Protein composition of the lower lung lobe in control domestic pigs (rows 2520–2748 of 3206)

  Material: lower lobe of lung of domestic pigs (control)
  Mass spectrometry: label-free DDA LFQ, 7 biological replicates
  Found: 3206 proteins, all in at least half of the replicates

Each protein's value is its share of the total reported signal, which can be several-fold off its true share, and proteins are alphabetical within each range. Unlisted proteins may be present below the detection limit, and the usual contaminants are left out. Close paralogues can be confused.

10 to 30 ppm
Gene name,Description
ABCD3,ATP-binding cassette sub-family D member 3 isoform X2
ABRAXAS2,BRISC complex subunit Abro1
ACTN2,alpha-actinin-2
ACTR10,Actin-related protein 10
ADSS2,Adenylosuccinate synthetase isozyme 2
AGPAT1,1-acyl-sn-glycerol-3-phosphate acyltransferase alpha
AKT2,RAC-beta serine/threonine-protein kinase
ALDH18A1,delta-1-pyrroline-5-carboxylate synthase isoform X2
ALOX5,arachidonate 5-lipoxygenase
ANKMY2,ankyrin repeat and MYND domain-containing protein 2
ANKRD13A,ankyrin repeat domain-containing protein 13A isoform X1
ANKS1A,ankyrin repeat and SAM domain-containing protein 1A isoform X11
ARHGAP4,rho GTPase-activating protein 4
ARSA,arylsulfatase A precursor
ATP6V0A1,V-type proton ATPase 116 kDa subunit a isoform X5
AVIL,advillin isoform X2
BAG5,BAG family molecular chaperone regulator 5
BID,BH3-interacting domain death agonist
BMPER,BMP-binding endothelial regulator protein isoform X3
BTK,tyrosine-protein kinase BTK
C8B,complement component C8 beta chain precursor
CARMIL1,F-actin-uncapping protein LRRC16A isoform X6
CD36,platelet glycoprotein 4 isoform X2
CD46,membrane cofactor protein isoform X2
CELF1,CUGBP Elav-like family member 1 isoform X10
CEP192,centrosomal protein of 192 kDa
CETN2,centrin-2
CGGBP1,CGG triplet repeat-binding protein 1
CLASP1,CLIP-associating protein 1 isoform X17
CLASP2,CLIP-associating protein 2 isoform X50
COMMD2,COMM domain-containing protein 2
COX4I2,"cytochrome c oxidase subunit 4 isoform 2, mitochondrial isoform X3"
CPSF7,cleavage and polyadenylation specificity factor subunit 7 isoform X3
CPT1A,"carnitine O-palmitoyltransferase 1, liver isoform"
CTSL,Procathepsin L
CYRIA,protein FAM49A
DAP,death-associated protein 1
DERA,deoxyribose-phosphate aldolase isoform X1
DIS3L2,DIS3-like exonuclease 2 isoform X2
DOCK4,dedicator of cytokinesis protein 4 isoform X3
DOCK6,dedicator of cytokinesis protein 6 isoform X6
DRG1,developmentally-regulated GTP-binding protein 1
EEF1E1,eukaryotic translation elongation factor 1 epsilon-1
F5,Coagulation factor V
FILIP1L,filamin A-interacting protein 1-like isoform X3
GLA,alpha-galactosidase A
GMPPA,mannose-1-phosphate guanyltransferase alpha
GUCY1A2,guanylate cyclase soluble subunit alpha-2
HDHD2,haloacid dehalogenase-like hydrolase domain-containing protein 2 isoform X2
HERC4,probable E3 ubiquitin-protein ligase HERC4 isoform X2
HMOX2,heme oxygenase 2 isoform X2
HTATSF1,HIV Tat-specific factor 1
IFI44,interferon-induced protein 44
IFI44L,interferon-induced protein 44-like isoform X2
IPO9,importin-9 isoform X2
IRF2BPL,interferon regulatory factor 2-binding protein-like
KLC4,kinesin light chain 4 isoform X2
MACROD1,O-acetyl-ADP-ribose deacetylase MACROD1
MAP2,microtubule-associated protein 2 isoform X1
MCM2,DNA replication licensing factor MCM2
MIEN1,migration and invasion enhancer 1 isoform X2
MZB1,marginal zone B- and B1-cell-specific protein
NAA10,N-alpha-acetyltransferase 10 isoform X1
NCF1,neutrophil cytosol factor 1
NCK2,cytoplasmic protein NCK2 isoform X1
NCLN,nicalin isoform X6
NCSTN,nicastrin isoform X2
NDUFA12,NADH dehydrogenase 1 alpha subcomplex subunit 12
NDUFA5,NADH dehydrogenase 1 alpha subcomplex subunit 5 isoform X1
NDUFB8,"NADH dehydrogenase 1 beta subcomplex subunit 8, mitochondrial"
NDUFS4,"NADH dehydrogenase iron-sulfur protein 4, mitochondrial isoform X1"
NFIX,nuclear factor 1 X-type isoform X8
NPEPL1,probable aminopeptidase NPEPL1
NRAS,GTPase NRas
NRBP1,nuclear receptor-binding protein
NT5C,"5(3)-deoxyribonucleotidase, cytosolic type isoform X2"
NUP160,nuclear pore complex protein Nup160
NUP35,nucleoporin NUP53
OGT,UDP-N-acetylglucosamine--peptide N-acetylglucosaminyltransferase 110 kDa subunit
P3H1,prolyl 3-hydroxylase 1 isoform X2
PAIP1,polyadenylate-binding protein-interacting protein 1 isoform X3
PCCB,"Propionyl-CoA carboxylase beta chain, mitochondrial"
PCYT1A,choline-phosphate cytidylyltransferase A isoform X1
PDE6D,"retinal rod rhodopsin-sensitive cGMP 3,5-cyclic phosphodiesterase subunit delta"
PDPR,"pyruvate dehydrogenase phosphatase regulatory subunit, mitochondrial isoform X1"
PIK3R1,phosphatidylinositol 3-kinase regulatory subunit alpha isoform X1
PLAC9,placenta-specific protein 9 precursor
PLS1,plastin-1
PLXNB2,plexin-B2 isoform X4
PMPCA,mitochondrial-processing peptidase subunit alpha
POFUT1,GDP-fucose protein O-fucosyltransferase 1 isoform X1
POLR2E,"DNA-directed RNA polymerases I, II, and III subunit RPABC1"
PPP6R3,serine/threonine-protein phosphatase 6 regulatory subunit 3 isoform X14
PROCR,endothelial protein C receptor isoform X1
PRPF4,U4/U6 small nuclear ribonucleoprotein Prp4 isoform X1
PRPF40A,pre-mRNA-processing factor 40 homolog A isoform X10
PSME3,Proteasome activator complex subunit 3
PYM1,partner of Y14 and mago isoform X2
RAB23,ras-related protein Rab-23
RDH11,retinol dehydrogenase 11 isoform X4
RPL36,60S ribosomal protein L36
RRAGC,ras-related GTP-binding protein C
SAP18,histone deacetylase complex subunit SAP18
SCYL1,N-terminal kinase-like protein isoform X3
SEC24A,protein transport protein Sec24A isoform X3
SF3B5,splicing factor 3B subunit 5
SF3B6,splicing factor 3B subunit 6
SIRPA,tyrosine-protein phosphatase non-receptor type substrate 1 isoform X1
SMARCD2,SWI/SNF-related matrix-associated actin-dependent regulator of chromatin subfamily D member 2
SPECC1L,cytospin-A isoform X2
SRRM1,serine/arginine repetitive matrix protein 1 isoform X1
SRSF11,serine/arginine-rich splicing factor 11
STAB1,stabilin-1 isoform X5
TIA1,nucleolysin TIA-1 isoform X5
TMEM30A,cell cycle control protein 50A isoform X2
TNS2,tensin-2
TOM1L2,TOM1-like protein 2 isoform X8
TP53I11,tumor protein p53-inducible protein 11 isoform X2
TPRKB,EKC/KEOPS complex subunit TPRKB isoform X2
U2SURP,U2 snRNP-associated SURP motif-containing protein isoform X5
UBA6,ubiquitin-like modifier-activating enzyme 6 isoform X2
UBE2Z,ubiquitin-conjugating enzyme E2 Z
UBLCP1,ubiquitin-like domain-containing CTD phosphatase 1 isoform X1
UBXN6,UBX domain-containing protein 6 isoform X4
VPS18,vacuolar protein sorting-associated protein 18 homolog isoform X1
VPS45,vacuolar protein sorting-associated protein 45
WAS,wiskott-Aldrich syndrome protein
WDR18,WD repeat-containing protein 18 isoform X1
WDR77,methylosome protein 50 isoform X2
YTHDF3,YTH domain-containing family protein 3 isoform X1

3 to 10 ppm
Gene name,Name
ACAP2,"arf-GAP with coiled-coil, ANK repeat and PH domain-containing protein 2 isoform X8"
ACP2,lysosomal acid phosphatase precursor
ADPGK,ADP-dependent glucokinase isoform X2
ALDH3B1,aldehyde dehydrogenase family 3 member B1 isoform X1
AP1S1,AP-1 complex subunit sigma-1A
ARF5,ADP-ribosylation factor 5
BICD2,protein bicaudal D homolog 2 isoform X2
BPGM,bisphosphoglycerate mutase
C1QA,Complement C1q subcomponent subunit A
CDIPT,CDP-diacylglycerol--inositol 3-phosphatidyltransferase isoform X2
CLCC1,chloride channel CLIC-like protein 1 isoform X6
CLNS1A,methylosome subunit pICln
COPS9,COP9 signalosome complex subunit 9
CPPED1,serine/threonine-protein phosphatase CPPED1
CUL4B,cullin-4B isoform X4
CWC15,spliceosome-associated protein CWC15 homolog
CYP4V2,cytochrome P450 4V2 isoform X1
DCAF7,DDB1- and CUL4-associated factor 7
DDX39A,ATP-dependent RNA helicase DDX39A
DDX42,ATP-dependent RNA helicase DDX42
DENR,density-regulated protein
DLGAP4,disks large-associated protein 4 isoform X11
ECHDC3,"enoyl-CoA hydratase domain-containing protein 3, mitochondrial"
EPB41L5,band 4.1-like protein 5 isoform X4
EXOC6B,exocyst complex component 6B
EXOC8,exocyst complex component 8
FAF2,FAS-associated factor 2 isoform X1
FAM151B,protein FAM151B isoform X1
FAM3C,protein FAM3C
FGF2,fibroblast growth factor 2
FGL2,fibroleukin precursor
FYCO1,FYVE and coiled-coil domain-containing protein 1 isoform X2
GALNS,N-acetylgalactosamine-6-sulfatase
GAMT,guanidinoacetate N-methyltransferase isoform X9
GGA2,ADP-ribosylation factor-binding protein GGA2 isoform X1
GRK2,beta-adrenergic receptor kinase 1 isoform X4
GTF2B,transcription initiation factor IIB
HDAC10,histone deacetylase 10 isoform X9
HS1BP3,HCLS1-binding protein 3 isoform X2
IFIT2,interferon-induced protein with tetratricopeptide repeats 2 isoform X1
IGF2BP2,insulin-like growth factor 2 mRNA-binding protein 2 isoform X2
ITGB5,integrin beta-5 precursor
ITPA,inosine triphosphate pyrophosphatase isoform X2
LOC100511905,arylamine N-acetyltransferase 1
MAP2K3,dual specificity mitogen-activated protein kinase kinase 3 isoform X5
MAPKAPK2,MAP kinase-activated protein kinase 2
MAPRE3,microtubule-associated protein RP/EB family member 3 isoform X2
MAVS,mitochondrial antiviral-signaling protein isoform X1
MCM3,DNA replication licensing factor MCM3
MCU,"calcium uniporter protein, mitochondrial isoform X1"
MFSD10,major facilitator superfamily domain-containing protein 10
NCEH1,neutral cholesterol ester hydrolase 1
NDRG3,protein NDRG3 isoform X6
NENF,neudesin
NFYC,nuclear transcription factor Y subunit gamma isoform X5
NIF3L1,NIF3-like protein 1 isoform X2
NPC1,NPC intracellular cholesterol transporter 1
NQO1,NAD(P)H dehydrogenase 1
NT5DC1,5-nucleotidase domain-containing protein 1
NUP54,nucleoporin p54 isoform X2
PALMD,Palmdelphin
PBX1,pre-B-cell leukemia transcription factor 1 isoform X3
PDCL3,phosducin-like protein 3
PDHX,"pyruvate dehydrogenase protein X component, mitochondrial"
PGP,glycerol-3-phosphate phosphatase
PHGDH,D-3-phosphoglycerate dehydrogenase
PLEKHA2,pleckstrin homology domain-containing family A member 2
PLRG1,pleiotropic regulator 1
PNKP,bifunctional polynucleotide phosphatase/kinase isoform X3
POLR2H,"DNA-directed RNA polymerases I, II, and III subunit RPABC3"
PPP1R18,Phostensin
RGS10,regulator of G-protein signaling 10 isoform X1
RIPK1,receptor-interacting serine/threonine-protein kinase 1 isoform X1
RPL19,60S ribosomal protein L19
SEC24B,protein transport protein Sec24B isoform X4
SELENOO,selenoprotein O
SFXN1,Sideroflexin-1
SGPL1,sphingosine-1-phosphate lyase 1 isoform X4
SMAP2,stromal membrane-associated protein 2 isoform X1
SNAPIN,SNARE-associated protein Snapin
SNF8,vacuolar-sorting protein SNF8
SREK1,splicing regulatory glutamine/lysine-rich protein 1 isoform X4
SRM,spermidine synthase isoform X2
SYMPK,symplekin isoform X1
TM9SF2,transmembrane 9 superfamily member 2
TM9SF4,transmembrane 9 superfamily member 4 isoform X1
TMEM263,transmembrane protein 263
TMOD2,tropomodulin-2 isoform X1
TNFAIP8,tumor necrosis factor alpha-induced protein 8 isoform X5
TNPO3,transportin-3 isoform X1
TRA2A,transformer-2 protein homolog alpha isoform X2
TRIP6,thyroid receptor-interacting protein 6
TUBGCP2,gamma-tubulin complex component 2
UAP1,UDP-N-acetylhexosamine pyrophosphorylase isoform X3
UBQLN2,ubiquilin-2
VSIG2,V-set and immunoglobulin domain-containing protein 2 isoform X2
WASL,neural Wiskott-Aldrich syndrome protein isoform X2
WIPF1,WAS/WASL-interacting protein family member 1
XRN2,5-3 exoribonuclease 2